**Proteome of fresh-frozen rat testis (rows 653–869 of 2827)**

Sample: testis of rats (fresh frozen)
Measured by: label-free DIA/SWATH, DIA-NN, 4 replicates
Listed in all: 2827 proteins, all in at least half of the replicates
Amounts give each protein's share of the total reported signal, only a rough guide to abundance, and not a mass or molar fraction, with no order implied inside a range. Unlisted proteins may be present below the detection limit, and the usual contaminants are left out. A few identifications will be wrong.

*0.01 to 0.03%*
gene	protein
Aars1	Alanine--tRNA ligase, cytoplasmic
Acaa1a	3-ketoacyl-CoA thiolase A, peroxisomal
Acadl	Long-chain specific acyl-CoA dehydrogenase, mitochondrial
Acat2	Acetyl-CoA acetyltransferase, cytosolic
Acly	ATP-citrate synthase
Aco1	Cytoplasmic aconitate hydratase
Actn1	Alpha-actinin-1
Actn4	Alpha-actinin-4
Actr2	Actin-related protein 2
Afm	Afamin
Ak1	Adenylate kinase isoenzyme 1
Akr7a3	Aldo-keto reductase family 7 member A3
Ap2m1	AP-2 complex subunit mu
Apex1	DNA repair nuclease/redox regulator APEX1
Apoa2	Apolipoprotein A-II
Apoh	Beta-2-glycoprotein 1
Arhgef11	Rho guanine nucleotide exchange factor 11
Arl8b	ADP-ribosylation factor-like protein 8B
Atl1	Atlastin-1
Atp1b1	Sodium/potassium-transporting ATPase subunit beta-1
Atp2a2	Sarcoplasmic/endoplasmic reticulum calcium ATPase 2
Atxn10	Ataxin-10
Bdh1	D-beta-hydroxybutyrate dehydrogenase, mitochondrial
Blmh	Bleomycin hydrolase
Bpnt1	3'(2'),5'-bisphosphate nucleotidase 1
Bzw1	eIF5-mimic protein 2
Cald1	Non-muscle caldesmon
Calu	Calumenin
Cap2	Adenylyl cyclase-associated protein 2
Caprin1	Caprin-1
Capza2	F-actin-capping protein subunit alpha-2
Cavin1	Caveolae-associated protein 1
Cd36	Platelet glycoprotein 4
Cdv3	Protein CDV3 homolog
Chchd6	MICOS complex subunit Mic25
Clta	Clathrin light chain A
Cmpk1	UMP-CMP kinase
Cndp2	Cytosolic non-specific dipeptidase
Cnn1	Calponin-1
Copb2	Coatomer subunit beta'
Cops3	COP9 signalosome complex subunit 3
Cops8	COP9 signalosome complex subunit 8
Coro1b	Coronin-1B
Cpq	Carboxypeptidase Q
Crabp1	Cellular retinoic acid-binding protein 1
Crym	Ketimine reductase mu-crystallin
Cryz	Quinone oxidoreductase
Csnk1a1	Casein kinase I isoform alpha
Csnk2b	Casein kinase II subunit beta
Ctsb	Cathepsin B
Cul3	Cullin-3
Cuta	Protein CutA
Cyp11a1	Cholesterol side-chain cleavage enzyme, mitochondrial
Cyp1b1	Cytochrome P450 1B1
Dars1	Aspartate--tRNA ligase, cytoplasmic
Dcn	Decorin
Diaph1	Protein diaphanous homolog 1
Dmgdh	Dimethylglycine dehydrogenase, mitochondrial
Dnaaf1	Dynein axonemal assembly factor 1
Dnah7	Dynein axonemal heavy chain 7
Dnaja1	DnaJ homolog subfamily A member 1
Dnajc3	DnaJ homolog subfamily C member 3
Dnali1	Axonemal dynein light intermediate polypeptide 1
Dnm2	Dynamin-2
Dpp3	Dipeptidyl peptidase 3
Dpysl4	Dihydropyrimidinase-related protein 4
Ech1	Delta(3,5)-Delta(2,4)-dienoyl-CoA isomerase, mitochondrial
Echs1	Enoyl-CoA hydratase, mitochondrial
Eci2	Enoyl-CoA delta isomerase 2
Eif3a	Eukaryotic translation initiation factor 3 subunit A
Eif3b	Eukaryotic translation initiation factor 3 subunit B
Eif3c	Eukaryotic translation initiation factor 3 subunit C
Eif3d	Eukaryotic translation initiation factor 3 subunit D
Eif5	Eukaryotic translation initiation factor 5
Eif6	Eukaryotic translation initiation factor 6
Eloc	Elongin-C
Esd	S-formylglutathione hydrolase
Etf1	Eukaryotic peptide chain release factor subunit 1
Fam107b	Protein FAM107B
Fam136a	Protein FAM136A
Fdps	Farnesyl pyrophosphate synthase
Flnc	Filamin-C
Gamt	Guanidinoacetate N-methyltransferase
Gclm	Glutamate--cysteine ligase regulatory subunit
Gdi1	Rab GDP dissociation inhibitor alpha
Gkap1	G kinase-anchoring protein 1
Glud1	Glutamate dehydrogenase 1, mitochondrial
Gmfb	Glia maturation factor beta
Gnb1	Guanine nucleotide-binding protein G(I)/G(S)/G(T) subunit beta-1
Gnb4/Gnb1/Gnb2	Guanine nucleotide-binding protein subunit beta-4
Gnl1	Guanine nucleotide-binding protein-like 1
Gps1	COP9 signalosome complex subunit 1
Gsn	Gelsolin
Gulo	L-gulonolactone oxidase
H1-0	Histone H1.0
Hdac1	Histone deacetylase 1
Hibadh	3-hydroxyisobutyrate dehydrogenase, mitochondrial
Hmgcs1	Hydroxymethylglutaryl-CoA synthase, cytoplasmic
Hmgn5	High mobility group nucleosome-binding domain-containing protein 5
Hp	Haptoglobin
Hsbp1	Heat shock factor-binding protein 1
Idh3B	Isocitrate dehydrogenase [NAD] subunit beta, mitochondrial
Ift22	Intraflagellar transport protein 22 homolog
Ilf3	Interleukin enhancer-binding factor 3
Insl6	Insulin-like peptide INSL6
Itpa	Inosine triphosphate pyrophosphatase
Ivd	Isovaleryl-CoA dehydrogenase, mitochondrial
Kng1	Kininogen-1
Kyat3	Kynurenine--oxoglutarate transaminase 3
Lamp2	Lysosome-associated membrane glycoprotein 2
Lamtor3	Ragulator complex protein LAMTOR3
Lgals3	Galectin-3
Lmnb1	Lamin-B1
Lrpprc	Leucine-rich PPR motif-containing protein, mitochondrial
Lypla1	Acyl-protein thioesterase 1
Map4	Microtubule-associated protein 4
Mapk1	Mitogen-activated protein kinase 1
Marcks	Myristoylated alanine-rich C-kinase substrate
Ment	Protein MENT
Mlec	Malectin
Mt1	Metallothionein-1
Mt2	Metallothionein-2
Mtarc2	Mitochondrial amidoxime reducing component 2
Mthfd1	C-1-tetrahydrofolate synthase, cytoplasmic
Mybpc1	Myosin-binding protein C, slow-type
Myl9	Myosin regulatory light polypeptide 9
Nap1l4	Nucleosome assembly protein 1-like 4
Nisch	Nischarin
Nme1	Nucleoside diphosphate kinase A
Nploc4	Nuclear protein localization protein 4 homolog
Ola1	Obg-like ATPase 1
P16391	RT1 class I histocompatibility antigen, AA alpha chain
P20759	Ig gamma-1 chain C region
P20767	Ig lambda-2 chain C region
Pafah1b3	Platelet-activating factor acetylhydrolase IB subunit alpha1
Pcna	Proliferating cell nuclear antigen
Pcyt1a	Choline-phosphate cytidylyltransferase A
Pdap1	28 kDa heat- and acid-stable phosphoprotein
Pdia5	Protein disulfide-isomerase A5
Pfdn2	Prefoldin subunit 2
Pfkp	ATP-dependent 6-phosphofructokinase, platelet type
Pfn2	Profilin-2
Pgm1	Phosphoglucomutase-1
Ppid	Peptidyl-prolyl cis-trans isomerase D
Ppm1b	Protein phosphatase 1B
Ppp1r12a	Protein phosphatase 1 regulatory subunit 12A
Ppp1r2	Protein phosphatase inhibitor 2
Ppp4r1	Serine/threonine-protein phosphatase 4 regulatory subunit 1
Ppp5c	Serine/threonine-protein phosphatase 5
Prm2	Protamine-2
Prmt1	Protein arginine N-methyltransferase 1
Psmb3	Proteasome subunit beta type-3
Psmb6	Proteasome subunit beta type-6
Psmb9	Proteasome subunit beta type-9
Psmd1	26S proteasome non-ATPase regulatory subunit 1
Psmd11	26S proteasome non-ATPase regulatory subunit 11
Psmd13	26S proteasome non-ATPase regulatory subunit 13
Psmd2	26S proteasome non-ATPase regulatory subunit 2
Psme1	Proteasome activator complex subunit 1
Ptgr1	Prostaglandin reductase 1
Ptgr2	Prostaglandin reductase 2
Rab14	Ras-related protein Rab-14
Rab18	Ras-related protein Rab-18
Rab1b	Ras-related protein Rab-1B
Rars1	Arginine--tRNA ligase, cytoplasmic
Rbmx	RNA-binding motif protein, X chromosome
Rcn2	Reticulocalbin-2
Recql	ATP-dependent DNA helicase Q1
Rexo2	Oligoribonuclease, mitochondrial
Rlc-a/Myl12b	Myosin regulatory light chain RLC-A
Rnps1	RNA-binding protein with serine-rich domain 1
Rpl34	Large ribosomal subunit protein eL34
Rpl36a	Large ribosomal subunit protein eL42
S100a6	Protein S100-A6
Sae1	SUMO-activating enzyme subunit 1
Samm50	Sorting and assembly machinery component 50 homolog
Sars1	Serine--tRNA ligase, cytoplasmic
Sec31a	Protein transport protein Sec31A
Septin2	Septin-2
Septin9	Septin-9
Serpina3n	Serine protease inhibitor A3N
Sfxn3	Sideroflexin-3
Sil1	Nucleotide exchange factor SIL1
Sirt2	NAD-dependent protein deacetylase sirtuin-2
Slc25a20	Mitochondrial carnitine/acylcarnitine carrier protein
Slc27a1	Long-chain fatty acid transport protein 1
Slc7a5	Large neutral amino acids transporter small subunit 1
Snu13	NHP2-like protein 1
Spata19	Spermatogenesis-associated protein 19, mitochondrial
Spr	Sepiapterin reductase
Ssb	Lupus La protein homolog
Ssr1	Translocon-associated protein subunit alpha
Stk39	STE20/SPS1-related proline-alanine-rich protein kinase
Stx12	Syntaxin-12
Syncrip	Heterogeneous nuclear ribonucleoprotein Q
Tagln2	Transgelin-2
Tars1	Threonine--tRNA ligase 1, cytoplasmic
Tbcel	Tubulin-specific chaperone cofactor E-like protein
Tdrd7	Tudor domain-containing protein 7
Timm8a	Mitochondrial import inner membrane translocase subunit Tim8 A
Tmed9	Transmembrane emp24 domain-containing protein 9
Tnp2	Nuclear transition protein 2
Tomm70	Mitochondrial import receptor subunit TOM70
Tra2b	Transformer-2 protein homolog beta
Tsc22d1	TSC22 domain family protein 1
Twf1	Twinfilin-1
Txndc2	Thioredoxin domain-containing protein 2
Ube2i	SUMO-conjugating enzyme UBC9
Ubr5	E3 ubiquitin-protein ligase UBR5
Ufd1	Ubiquitin recognition factor in ER-associated degradation protein 1
Ufm1	Ubiquitin-fold modifier 1
Ugt1a1	UDP-glucuronosyltransferase 1A1
Ugt1a6	UDP-glucuronosyltransferase 1A6
Vps26a	Vacuolar protein sorting-associated protein 26A
Wars1	Tryptophan--tRNA ligase, cytoplasmic
Wdr77	Methylosome protein WDR77
Xpo1	Exportin-1